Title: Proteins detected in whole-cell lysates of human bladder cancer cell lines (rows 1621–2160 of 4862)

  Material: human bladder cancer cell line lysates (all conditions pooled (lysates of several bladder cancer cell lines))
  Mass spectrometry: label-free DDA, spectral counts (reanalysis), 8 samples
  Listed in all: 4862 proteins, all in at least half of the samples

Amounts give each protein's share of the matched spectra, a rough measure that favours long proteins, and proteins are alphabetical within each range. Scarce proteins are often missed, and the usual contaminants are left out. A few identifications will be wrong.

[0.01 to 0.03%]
  AARS2
  AASDHPPT
  AASS
  AATF
  ABCC1
  ABHD11
  ABHD16A
  ACADSB
  ACOT13
  ACOT8
  ACP1
  ADAM17
  ADGRE5
  ADISSP
  ALDH4A1
  AMPD2
  ANAPC7
  ANKHD1
  ANKLE2
  ANXA8
  AP3M1
  APIP
  APOL2
  APOOL
  APPL1
  ARFGEF2
  ARHGEF10
  ARL1
  ARL3
  ARMC1
  ARMCX3
  ATAD3B
  ATOX1
  ATP1B1
  ATP2B1
  ATP5F1EP2
  ATP5MF
  ATP5MK
  ATP6AP1
  ATXN10
  AURKB
  BAG3
  BAZ1B
  BCCIP
  BICD2
  BIRC6
  BLMH
  BPNT2
  BYSL
  CAB39
  CALM1
  CARHSP1
  CARM1
  CARS2
  CCDC124
  CCDC51
  CDC23
  CDC42BPB
  CDH2
  CDK11A
  CDK5RAP3
  CEMIP2
  CHERP
  CHMP4B
  CHTOP
  CIRBP
  CLCC1
  CMBL
  COA3
  COASY
  COPS4
  COX15
  COX6C
  CPSF1
  CPSF2
  CPSF3
  CRYZ
  CSNK2A2
  CSTB
  CSTF1
  CSTF3
  CTNNBL1
  CTSZ
  DCTD
  DCXR
  DDRGK1
  DDX20
  DDX50
  DHODH
  DHRS4
  DHRS7
  DHTKD1
  DHX16
  DHX37
  DIAPH2
  DNAJC10
  DPP9
  DPY19L1
  DRAP1
  DRG2
  DYNLT1
  EARS2
  EBP
  ECSIT
  EHD2
  EIF1
  EIF2B3
  EIF2B5
  ENAH
  ENSA
  EPN1
  ERAL1
  ERGIC3
  EXOC2
  FAF1
  FAM162A
  FAM3C
  FAM98A
  FANCI
  FASTKD5
  FAU
  FHL1
  FHOD1
  FKBP2
  FOXRED1
  FTO
  FYCO1
  GALE
  GALK1
  GALNT7
  GAPVD1
  GAR1
  GATAD2A
  GATAD2B
  GBA1
  GCAT
  GCLM
  GEMIN4
  GFUS
  GIGYF2
  GIPC1
  GMPR2
  GNE
  GNL1
  GNPNAT1
  GOLPH3
  GOSR1
  GPKOW
  GPX8
  GRWD1
  GSDME
  GSTM3
  GTF2B
  GTF3C4
  GYG1
  H2BC26
  HACL1
  HAT1
  HEBP1
  HERC2
  HMGCL
  HNRNPH2
  HNRNPH3
  HSPBP1
  HTATIP2
  HTATSF1
  IFITM3
  INTS3
  IQGAP3
  IRGQ
  ISG15
  ISOC1
  IST1
  ITGB4
  KIF23
  KIF2A
  KNTC1
  KYAT3
  LARP4
  LCLAT1
  LEMD2
  LEMD3
  LIN7C
  LRRC40
  LRRC8A
  LSM2
  LTN1
  LUZP1
  MACROD1
  MAGED2
  MAGOHB
  MAN1B1
  MAN2B1
  MAP2K2
  MARCHF5
  MBNL1
  MCCC1
  MCU
  MDN1
  ME1
  MEMO1
  METAP2
  MGME1
  MIF
  MIX23
  MMGT1
  MON2
  MRPL1
  MRPL17
  MRPL18
  MRPL19
  MRPL20
  MRPL22
  MRPL28
  MRPL3
  MRPL32
  MRPL43
  MRPL53
  MRPS15
  MRPS16
  MRPS18A
  MRPS30
  MRPS31
  MRPS6
  MRRF
  MT-CO2
  MTCH1
  MTOR
  MTPAP
  MYADM
  MYO9B
  NAE1
  NAGK
  NAPG
  NCDN
  NDRG1
  NDUFA4
  NDUFAF1
  NDUFAF2
  NDUFAF4
  NDUFB5
  NEMF
  NFKB2
  NFS1
  NHP2
  NIPSNAP3A
  NOB1
  NOC4L
  NOL10
  NOL6
  NOP14
  NOP9
  NPC1
  NT5E
  NUCKS1
  NUDT19
  NUDT5
  NUP188
  NUP35
  NUP37
  NUP43
  NUP54
  OAS3
  OCIAD1
  OS9
  PAK1IP1
  PALM2AKAP2
  PALS2
  PARN
  PBK
  PCCA
  PCMT1
  PCNP
  PCYT1A
  PDCD10
  PDCD5
  PDCL3
  PDHX
  PDPR
  PEX11B
  PFDN2
  PHF6
  PHPT1
  PIGK
  PIGS
  PIK3R4
  PIP4K2C
  PLS1
  PNO1
  POLA1
  POLR1A
  POLR1E
  POLR1G
  PPAT
  PPFIBP1
  PPIH
  PPP1R18
  PPP2R5D
  PPP6C
  PQBP1
  PRKACA
  PRKAG1
  PRPS2
  PRRC1
  PRXL2A
  PSMB3
  PSMD9
  PSME4
  PTPRF
  PUM1
  PVR
  PXN
  QPCTL
  QTRT2
  RAB22A
  RAB3GAP2
  RAB5B
  RALY
  RANBP3
  RAP2B
  RB1
  RBM12
  RBM27
  RBM28
  RFC4
  RFTN1
  RHOT1
  RIF1
  RIGI
  RING1
  ROCK2
  ROMO1
  RPA2
  RPL36A
  RPP30
  RPS15
  RPS6KA3
  RRAS
  RRP1B
  RRP9
  RSU1
  RTN3
  S100A10
  S100A11
  S100A16
  SAFB
  SCAMP1
  SCAMP4
  SDCBP
  SDHC
  SEC24D
  SEL1L
  SEPTIN10
  SEPTIN8
  SF3B6
  SH3GLB1
  SHPK
  SIGMAR1
  SIN3A
  SKIC3
  SLC12A4
  SLC16A1
  SLC27A4
  SLC30A7
  SLC38A1
  SLC39A14
  SLC4A1AP
  SMARCA1
  SMARCD2
  SMARCE1
  SMCHD1
  SNRPA
  SNW1
  SNX12
  SNX27
  SNX6
  SOD1
  SPECC1L
  SPRYD4
  SRC
  SRPK1
  SRRM1
  SRSF2
  STAG2
  STK26
  STX5
  SUGP2
  SUPT5H
  SUPT6H
  SYNGR2
  SYNJ2BP
  TAF15
  TAP2
  TATDN1
  TBCE
  TELO2
  TFB1M
  TFG
  THYN1
  TIAL1
  TIGAR
  TJP2
  TMED4
  TMEM126A
  TMEM209
  TMEM33
  TMEM97
  TOR1A
  TP53BP1
  TPM3
  TRAF2
  TRMT6
  TRRAP
  TSG101
  TSNAX
  TTC27
  UBAC2
  UBE2I
  UBE2M
  UBE2Z
  UBE3C
  UBLCP1
  UBR5
  UFSP2
  URB1
  USP9X
  UTP6
  VAMP2
  VAV2
  VPS29
  VPS45
  VTA1
  WAPL
  WDR12
  WDR43
  WDR70
  WDR77
  WNK1
  YIF1B
  ZC3H11A
  ZFR
  ZNF326

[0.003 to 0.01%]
  ABI1
  ADNP
  ALDOC
  ALG8
  ANO10
  ARHGEF1
  ATG7
  ATP2C1
  AUP1
  BAX
  BCAR3
  BIN1
  BOLA2
  CHID1
  CLASP2
  DCAF13
  DIMT1
  DNAJB12
  DNAJC1
  DSG2
  EBNA1BP2
  EIF2B2
  ELOB
  ELP3
  EMC3
  EMG1
  ENO2
  FOXK1
  GCDH
  GOLGA4
  GPAA1
  GPRIN1
  GTPBP4
  IFIT3
  ILKAP
  ITPR2
  LAMB3
  LPCAT1
  MAGT1
  MIA2
  MMAB
  MRPL14
  MRPL47
  MT-ATP6
  MTX2
  NAA25
  NARS2
  NCAPG2
  NCOA5
  NDUFA12
  NDUFA8
  NDUFS6
  NIPSNAP2
  NMD3
  NNMT
  NT5DC1
  NT5DC2
  PAK4
  PIN4
  PKN2
  PLAU
  PLXNA1
  POGLUT2
  POLA2
  POLD2
  PPCS
  PPM1A
  PPOX
  PPP2R5E
  PPP4C
  PRKAB1
  PRP4K
  PTK2
  PTPA
  PYCR3
  RAB27A
  RAB3GAP1
  RPF2
  RPL35
  RPL7L1
  SACS
  SCAF11
  SCO1
  SLC12A2
  SLC29A1
  SLC35B2
  SSRP1
  STX4
  TFB2M
  THOC6
  TPD52
  TRIR
  TRMT1
  TUBA1A
  TXNRD2
  WDR33
  ZC3H14
  ZNF638